== Mus musculus Cluap1 (Clusterin-associated protein 1) ==

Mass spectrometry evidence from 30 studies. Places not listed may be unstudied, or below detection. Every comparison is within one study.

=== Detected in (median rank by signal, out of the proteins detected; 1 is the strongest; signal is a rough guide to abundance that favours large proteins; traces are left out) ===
- primary neurons [#1200 of 9200 (1 study)]
- round spermatids [#1800 of 6100 (2 studies, 1400 to 2300)]
- alveolar type 2 cells [#1900 of 3700 (1 study)]
- testis [#2500 of 5900 (5 studies, 2000 to 3500)]
- spinal cord stem cell cultures [#2900 of 7700 (1 study)]
- striatum [#3100 of 5100 (1 study)]
- spermatocytes [#3800 of 7000 (1 study)]
- midbrain [#3300 of 5100 (1 study)]
- small cell lung cancer cells [#3800 of 5700 (1 study)]
- retina [#4500 of 7700 (1 study)]
- lung [#4600 of 8000 (2 studies, 4000 to 5300)]
- kidney [#4300 of 6800 (1 study)]
- fibroblasts [#5200 of 7900 (1 study)]
- forebrain [#5200 of 7600 (1 study)]
- podocytes [#5200 of 7400 (1 study)]
- embryonic fibroblasts [#6300 of 9000 (1 study)]
- brain [#6800 of 9900 (1 study)]

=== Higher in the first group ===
- CD8+ T cells from wild-type mice | CD3/CD28 stimulation for 48 h vs not stimulated, Foxk1 knockout | 2.6× (n=4)
- mouse kidney medullary (KM) cells | ethanol vs untreated, in Bbs4 knockout cells | quantified only in Bbs4 KO EtOH (n=3)
- RAW264.7-Dox-Cas9 mouse macrophage cells with Cas9 induced by doxycycline | Psmb7 knockout vs ROSA control knockout, both stimulated with LPS | 1.7× (n=3)
- sorted male germ cells from mouse testis | early pachytene vs zygotene spermatocytes | 2.2× (n=3)

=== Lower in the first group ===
- mouse embryonic fibroblasts and early iPSC colonies during reprogramming with Yamanaka factors | CYLD-deficient vs wild-type, day 3 of reprogramming | 1.9× (n=3)
- mouse embryonic fibroblasts and early iPSC colonies during reprogramming with Yamanaka factors | CYLD-deficient vs wild-type, day 4 of reprogramming | 1.6× (n=3)
- RAW264.7-Dox-Cas9 mouse macrophage cells with Cas9 induced by doxycycline | LPS vs untreated, in ROSA control knockout cells | 1.7× (n=3)
- testis of six-week-old male C57 mice | NHWD870 (4 mg/kg, 3 weeks) vs untreated | 1.4× (n=3)

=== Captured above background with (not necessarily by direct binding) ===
- biotinylated proteins captured from hippocampal CA1 pyramidal neurons of mice | Homer1 intrabody-TurboID vs control TurboID | quantified only in Homer1-TurboID (n=4)

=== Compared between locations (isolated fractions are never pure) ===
- mouse neural stem cells | nucleus vs whole cell input | 1.6× higher (n=4)

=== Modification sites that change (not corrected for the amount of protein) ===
- S324 phosphorylation (Q8R3P7): quiescent primary lung fibroblasts from mice, grown to confluence in culture | 32 °C vs 37 °C, both in 350 mOsm/l medium | 2.1× higher (n=2)
- S326 phosphorylation (Q8R3P7): mouse 3T3-L1 adipocytes differentiated in culture | chronic insulin vs untreated, both insulin-stimulated | 34× lower (n=4)
- S409 phosphorylation (Q8R3P7): mouse Ba/F3 pro-B cells expressing JAK2 V617F | MEK inhibitor vs DMSO | quantified only in MEK inhibitor (n=4)